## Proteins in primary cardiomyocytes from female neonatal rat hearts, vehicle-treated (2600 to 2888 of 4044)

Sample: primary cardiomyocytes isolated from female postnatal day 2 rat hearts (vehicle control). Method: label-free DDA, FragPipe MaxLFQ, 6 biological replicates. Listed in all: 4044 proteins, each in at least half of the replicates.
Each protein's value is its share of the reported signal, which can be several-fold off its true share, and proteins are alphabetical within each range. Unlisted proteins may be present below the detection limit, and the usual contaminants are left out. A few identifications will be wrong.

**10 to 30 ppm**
* Acyl-CoA-binding domain-containing protein 5 (Acbd5)
* Cytosolic acyl coenzyme A thioester hydrolase (Acot7)
* Long-chain-fatty-acid--CoA ligase (Acsl5)
* Actin-related protein 10 (Actr10)
* Disintegrin and metalloproteinase domain-containing protein 17 (Adam17)
* Latrophilin 2, isoform CRA_f (Adgrl2)
* AFG3(ATPase family gene 3)-like 1 (Yeast) (Predicted), isoform CRA_a (Afg3l1_predicted)
* Delta-aminolevulinic acid dehydratase (Alad)
* Alpha-ketoglutarate-dependent dioxygenase alkB homolog 3 (Alkbh3)
* Ankyrin repeat domain-containing protein 17 (Ankrd17)
* Amyloid beta precursor like protein 2 (Aplp2)
* Adipocyte plasma membrane-associated protein (Apmap)
* ADP-ribosylation factor 6 (Arf6)
* Rho GTPase-activating protein 17 (Arhgap17)
* Rho GTPase-activating protein 18 (Arhgap18)
* Uncharacterized protein RGD1308601_predicted (Ark2n)
* Sugar phosphate phosphatase (Armt1)
* Arylsulfatase A (Arsa)
* Tether containing UBX domain for GLUT4 (Aspscr1)
* Autophagy protein 5 (Atg5)
* Endoplasmic reticulum transmembrane helix translocase (Atp13a1)
* Renin receptor (Atp6ap2)
* Ataxin 2 (Predicted) (Atxn2_predicted)
* BRISC and BRCA1-A complex member 1 (Babam1)
* Breast cancer anti-estrogen resistance protein 1 (Bcar1)
* B-cell CLL/lymphoma 7C (Predicted), isoform CRA_a (Bcl7c)
* Voltage-dependent L-type calcium channel subunit beta-2 (Cacnb2)
* Cullin-associated and neddylation-dissociated 2 (Putative), isoform CRA_c (Cand2)
* Carbonic anhydrase (Car4)
* Carbonyl reductase [NADPH] 3 (Cbr3)
* Coiled-coil domain-containing protein 115 (Ccdc115)
* RCG53571, isoform CRA_b (Ccdc9)
* Cd200 antigen, isoform CRA_a (Cd200)
* CD2-associated protein (Cd2ap)
* Translation initiation factor eIF2 assembly protein (Cdc123)
* Serine/threonine-protein kinase MRCK beta (Cdc42bpb)
* CDC42 effector protein (Rho GTPase binding) 4 (Predicted), isoform CRA_a (Cdc42ep4)
* Cadherin-5 (Cdh5)
* Cyclin-dependent kinase 11B (Cdk11b)
* hyaluronoglucosaminidase (Cemip2)
* Chromatin accessibility complex protein 1 (Chrac1_predicted)
* Creatine kinase U-type, mitochondrial (Ckmt1)
* Chloride channel CLIC-like protein 1 (Clcc1)
* Macrophage galactose N-acetyl-galactosamine specific lectin 1, isoform CRA_a (Clec10a)
* Cytoplasmic linker 2 (Clip2)
* CCR4-NOT transcription complex subunit 2 (Cnot2)
* COMM domain-containing protein 1 (Commd1)
* COMM domain-containing protein 5 (Commd5)
* Coatomer subunit gamma (Copg2)
* Ubiquinone biosynthesis monooxygenase COQ6, mitochondrial (Coq6)
* Cullin 2 (Predicted), isoform CRA_a (Cul2)
* Cullin-3 (Cul3)
* Cullin-5 (Cul5)
* Dynactin subunit 4 (Dctn4)
* DCN1-like protein (Dcun1d5)
* ATP-dependent RNA helicase DDX42 (Ddx42)
* Diaphanous homolog 1 (Drosophila) (Predicted), isoform CRA_b (Diap1_predicted)
* Dyskeratosis congenita 1, dyskerin, isoform CRA_a (Dkc1)
* DnaJ (Hsp40) homolog, subfamily B, member 5 (Predicted) (Dnajb5)
* Dipeptidase (Dpep1)
* D4, zinc and double PHD fingers family 2 (Predicted) (Dpf2)
* Dr1-associated corepressor (Drap1)
* Developmentally-regulated GTP-binding protein 2 (Drg2)
* RCG61532 (Ehd3)
* Ectonucleotide pyrophosphatase/phosphodiesterase 5, isoform CRA_a (Enpp5)
* Bifunctional epoxide hydrolase 2 (Ephx2)
* Endoplasmic reticulum lectin (Erlec1)
* Extended synaptotagmin-2 (Esyt2)
* Exocyst complex component 7 (Exoc7)
* FAS-associated death domain protein (Fadd)
* FAS-associated factor 1 (Faf1)
* Fumarylacetoacetate hydrolase domain containing 2A (Predicted) (Fahd2a)
* Fibulin-1 (Fbln1)
* F-box only protein 30 (Fbxo30)
* F-BAR domain only protein 2 (Fcho2_predicted)
* peptidylprolyl isomerase (Fkbp7)
* Formin binding protein 1, isoform CRA_b (Fnbp1)
* UDP-glucose 4-epimerase (Gale)
* Galactose-1-phosphate uridylyltransferase (Galt)
* Glutamate--cysteine ligase (Gclc)
* BWK-1 (Gid8)
* Glia maturation factor (Gmfg)
* G-patch domain and KOW motifs-containing protein (Gpkow)
* Glutamate-rich WD repeat-containing protein 1 (Grwd1)
* General transcription factor IIE subunit 1 (Gtf2e1)
* Haloacid dehalogenase-like hydrolase domain-containing protein 2 (Hdhd2)
* Cardiac lineage protein 1 (Hexim1)
* RCG43316 (Hgsnat)
* High mobility group AT-hook 2 (Hmga2)
* 4-hydroxyphenylpyruvate dioxygenase (Hpdl)
* Very-long-chain 3-oxoacyl-CoA reductase (Hsd17b12)
* Hsp70-binding protein 1 (Hspbp1)
* Gamma-interferon-inducible lysosomal thiol reductase (Ifi30)
* Immunoglobulin (CD79A) binding protein 1 (Igbp1)
* Insulin-like growth factor 2 mRNA-binding protein 2 (Igf2bp2)
* NF-kappa-B essential modulator (Ikbkg)
* Interleukin-6 receptor subunit beta (Il6st)
* Integrin-linked kinase-associated serine/threonine phosphatase 2C (Ilkap)
* Protein IMPACT (Impact)
* Importin 9 (Predicted) (Ipo9)
* Interferon regulatory factor 3 (Irf3)
* RCG44261, isoform CRA_b (Itfg1)
* Integrin alpha M (Itgam)
* Integrin beta-1-binding protein 2 (Itgb1bp2)
* RCG36961 (Kctd12)
* Kin of IRRE-like protein 1 (Kirrel1)
* Importin subunit alpha (Kpna1)
* Laminin subunit alpha-4 (Lama4)
* Ragulator complex protein LAMTOR3 (Lamtor3)
* Delta(14)-sterol reductase LBR (Lbr)
* LIM and senescent cell antigen-like-containing domain protein (Lims1)
* Similar to RIKEN cDNA 1810060J02 (LOC312863)
* SCF apoptosis response protein 1, isoform CRA_c (LOC499941)
* Similar to Glutathione S-transferase A1 (GTH1) (HA subunit 1) (GST-epsilon) (GSTA1-1) (GST class-alpha) (LOC501110)
* Lipoprotein lipase (Lpl)
* Leucine-rich repeat-containing protein 1 (Lrrc1)
* U6 snRNA-associated Sm-like protein LSm2 (Lsm2)
* LysM and putative peptidoglycan-binding domain-containing protein 2 (Lysmd2)
* Core histone macro-H2A (Macroh2a1)
* Mitotic spindle assembly checkpoint protein MAD1 (Mad1l1)
* BPY2 interacting protein 1 (Predicted), isoform CRA_b (Map1s)
* Microtubule-associated protein, RP/EB family, member 3 (Mapre3)
* Methylcrotonoyl-Coenzyme A carboxylase 1 (Alpha) (Mccc1)
* Induced myeloid leukemia cell differentiation protein Mcl-1 homolog (Mcl1)
* Mapk-regulated corepressor-interacting protein 1 (Mcrip1)
* Calcium uniporter protein (Mcu)
* Methyl-CpG-binding protein 2 (Mecp2)
* Phospholysine phosphohistidine inorganic pyrophosphate phosphatase (MGC95092)
* Microsomal glutathione S-transferase 1, isoform CRA_a (Mgst1)
* Malonyl-CoA decarboxylase, mitochondrial (Mlycd)
* Matrix metalloproteinase-14 (Mmp14)
* Mannosyl-oligosaccharide glucosidase (Mogs)
* Large ribosomal subunit protein uL18m (Mrpl18)
* Large ribosomal subunit protein bL19m (Mrpl19)
* Large ribosomal subunit protein bL21m (Mrpl21)
* Large ribosomal subunit protein uL23m (Mrpl23)
* Metastasis-associated gene family, member 2 (Mta2)
* Translation initiation factor IF-3, mitochondrial (Mtif3)
* RCG58555, isoform CRA_a (Mtres1)
* Exosome RNA helicase MTR4 (Mtrex)
* Diphosphomevalonate decarboxylase (Mvd)
* Myopalladin (Mypn)
* N-terminal amino-acid N(alpha)-acetyltransferase NatA (Naa12)
* Neuron navigator 1 (Nav1)
* Neutral cholesterol ester hydrolase 1 (Nceh1)
* Nck-associated protein 1 (Nckap1)
* Nuclear receptor coactivator 5 (Ncoa5)
* H/ACA ribonucleoprotein complex subunit 2 (Nhp2)
* Nucleolar protein 16 (Nop16)
* Cytosolic purine 5'-nucleotidase (Nt5c2)
* Bis(5'-nucleosyl)-tetraphosphatase [asymmetrical] (Nudt2)
* Nuclear pore complex protein Nup214 (Nup214)
* Optineurin (Optn)
* Endoplasmic reticulum lectin (Os-9)
* Oxysterol-binding protein (Osbpl3)
* Oxidation resistance protein 1 (Oxr1)
* Procollagen-proline, 2-oxoglutarate 4-dioxygenase (Proline 4-hydroxylase), alpha II polypeptide (Predicted), isoform CRA_d (P4ha2_predicted)
* Palmdelphin (Palmd)
* Pterin-4-alpha-carbinolamine dehydratase (Pcbd1)
* Procollagen (Type III) N-endopeptidase (Predicted), isoform CRA_a (Pcoln3_predicted)
* Neuron-specific protein PEP-19 (Pcp4)
* [Pyruvate dehydrogenase [acetyl-transferring]]-phosphatase 1, mitochondrial (Pdp1)
* Pyridoxal kinase (Pdxk)
* Profilin (Pfn2)
* Similar to phosphoglucomutase 5 (Pgm5)
* Phosphorylated adapter RNA export protein (Phax)
* N-fatty-acyl-amino acid synthase/hydrolase PM20D1 (Pm20d1)
* Phosphomannomutase (Pmm1)
* Podocalyxin (Podxl)
* DNA-directed RNA polymerases I, II, and III subunit RPABC1 (Polr2e)
* DNA-directed RNA polymerases I, II, and III subunit RPABC3 (Polr2h)
* DNA-directed RNA polymerases I, II, and III subunit RPABC5 (Polr2l)
* Similar to chromosome 13 open reading frame 12 (Predicted) (Pomp)
* Peptidyl-prolyl cis-trans isomerase E (Ppie)
* Periplakin (Ppl)
* Protein phosphatase methylesterase 1 (Ppme1)
* E3 ubiquitin-protein ligase PPP1R11 (Ppp1r11)
* Protein phosphatase 4, regulatory subunit 2 (Predicted) (Ppp4r2)
* SMEK homolog 1 (Ppp4r3a)
* Serine/threonine-protein phosphatase (Ppp6c)
* Prolactin regulatory element-binding protein (Preb)
* 5'-AMP-activated protein kinase subunit gamma-1 (Prkag1)
* Protein arginine N-methyltransferase 5 (Prmt5)
* Paired mesoderm homeobox protein 1 (Prrx1)
* Presenilin (Psen2)
* N-acetyltaurine hydrolase (Pter)
* Prostaglandin F2 receptor negative regulator (Ptgfrn)
* protein-tyrosine-phosphatase (Ptp4a2)
* Tyrosine-protein phosphatase non-receptor type (Ptpn1)
* Protein tyrosine phosphatase, non-receptor type 23 (Ptpn23)
* Pyrroline-5-carboxylate reductase (Pycr2)
* PRA1 family protein (Rabac1)
* Rab5 GDP/GTP exchange factor (Rabgef1)
* RAD21 homolog (S. pombe) (Rad21)
* RNA binding motif protein 27 (Predicted), isoform CRA_c (Rbm27_predicted)
* RCG48334, isoform CRA_b (Rbm4)
* Regulator of chromosome condensation 2 (Predicted), isoform CRA_a (Rcc2_predicted)
* RCG19928 (rCG_19928)
* RCG20240, isoform CRA_a (rCG_20240)
* RCG22062 (rCG_22062)
* RCG24356, isoform CRA_a (rCG_24356)
* RCG26150 (rCG_26150)
* RCG27170 (rCG_27170)
* RCG28553, isoform CRA_c (rCG_28553)
* RCG29759, isoform CRA_a (rCG_29759)
* RCG32597 (rCG_32597)
* RCG42404, isoform CRA_b (rCG_42404)
* DNA replication licensing factor MCM3 (rCG_43522)
* RCG44187, isoform CRA_a (rCG_44187)
* RCG45373, isoform CRA_b (rCG_45373)
* Rab3 GTPase-activating protein catalytic subunit (rCG_46526)
* Platelet-derived growth factor receptor beta (rCG_46815)
* RCG46887 (rCG_46887)
* RNA helicase (rCG_51157)
* Sorting nexin-4 (rCG_53036)
* RCG53646 (rCG_53646)
* RCG56244, isoform CRA_a (rCG_56244)
* RCG57864 (rCG_57864)
* RCG58450 (rCG_58450)
* RCG58807, isoform CRA_a (rCG_58807)
* Reticulocalbin-2 (Rcn2)
* Retinol dehydrogenase 14 (Rdh14)
* Protein IWS1 homolog (RGD1304762)
* Similar to RIKEN cDNA 1700023M03, isoform CRA_a (RGD1305457)
* Phospholipase B-like (RGD1308734)
* Similar to RIKEN cDNA 1810074P20 (Predicted) (RGD1309308_predicted)
* Uncharacterized protein RGD1563290_predicted (RGD1563290_predicted)
* GTP-binding protein Rheb (Rheb)
* E3 ubiquitin protein ligase (Rnf20_predicted)
* E3 ubiquitin protein ligase (Rnf40)
* mRNA cap guanine-N(7) methyltransferase (Rnmt)
* RNA-binding protein RO60 (Ro60)
* Replication protein A 14 kDa subunit (Rpa3)
* GTP-binding protein (Rrad)
* Ribonucleoside-diphosphate reductase (Rrm1)
* Ribonucleoside-diphosphate reductase subunit M2 (Rrm2)
* RNA 3'-terminal phosphate cyclase (Rtca)
* RCG45064, isoform CRA_a (Safb2)
* Ribosome maturation protein SBDS (Sbds)
* 45 kDa calcium-binding protein (Sdf4)
* Succinate dehydrogenase assembly factor 2, mitochondrial (Sdhaf2)
* Succinate dehydrogenase [ubiquinone] cytochrome b small subunit (Sdhd)
* Protein transport protein Sec61 subunit gamma (Sec61g)
* Serine hydroxymethyltransferase (Shmt1)
* Nucleotide exchange factor SIL1 (Sil1)
* Solute carrier family 11 (Proton-coupled divalent metal ion transporters), member 2, isoform CRA_b (Slc11a2)
* Stromal membrane-associated protein 1-like (Smap2)
* SWI/SNF related, matrix associated, actin dependent regulator of chromatin, subfamily a, member 5 (Predicted), isoform CRA_a (Smarca5)
* RCG24403, isoform CRA_b (Smarcd3)
* Essential MCU regulator, mitochondrial (Smdt1)
* Small integral membrane protein 12 (Smim12)
* Sphingomyelin phosphodiesterase (Smpd1)
* Similar to sphingosine kinase type 1-interacting protein (Predicted) (Sphkap)
* Signal peptide peptidase-like 2A (Sppl2a)
* RCG49355 (Spry4)
* SPRY domain-containing protein 4 (Spryd4)
* Sequestosome 1, isoform CRA_b (Sqstm1)
* Serine/arginine-rich splicing factor 9 (Srsf9)
* Sulfiredoxin-1 (Srxn1)
* Similar to Sspn protein (Predicted) (Sspn)
* CMP-N-acetylneuraminate-beta-galactosamide-alpha-2,3-sialyltransferase 2 (St3gal2)
* Signal transducer and activator of transcription (Stat5b)
* Double-stranded RNA-binding protein Staufen homolog 1 (Stau1)
* Serine/threonine-protein kinase 25 (Stk25)
* Striatin, calmodulin binding protein 4 (Predicted), isoform CRA_a (Strn4_predicted)
* Extracellular sulfatase (Sulf2)
* TGF-beta-activated kinase 1 and MAP3K7-binding protein 1 (Tab1)
* Transforming, acidic coiled-coil containing protein 1, isoform CRA_b (Tacc1)
* Transforming, acidic coiled-coil containing protein 2, isoform CRA_a (Tacc2)
* TAP binding protein, isoform CRA_a (Tapbp)
* TBC1 domain family member 15 (Tbc1d15)
* Treacher Collins Franceschetti syndrome 1, homolog (Predicted), isoform CRA_e (Tcof1_predicted)
* RCG51156 (Tecr)
* Trans-golgi network protein 2 (Tgoln2)
* Transmembrane protein 230 (Tmem230)
* Transmembrane protein 87A (Predicted) (Tmem87a)
* TRAF-type zinc finger domain-containing protein 1 (Trafd1)
* RCG51149 (Trir)
* tRNA methyltransferase 10 homolog C (Trmt10c)
* Pre-rRNA-processing protein TSR2 homolog (Tsr2)
* Ubiquitin-like modifier-activating enzyme 6 (Uba6)
* E2 ubiquitin-conjugating enzyme (Ube2a)
* Ubiquitin recognition factor in ER-associated degradation protein 1 (Ufd1)
* Vesicle transport protein USE1 (Use1)
* Ubiquitin carboxyl-terminal hydrolase (Usp7)
* Vascular cell adhesion protein 1 (Vcam1)
* Very low density lipoprotein receptor (Vldlr)
* Vacuolar protein sorting-associated protein 37A (Vps37a)
* RCG45861, isoform CRA_a (Wdr5)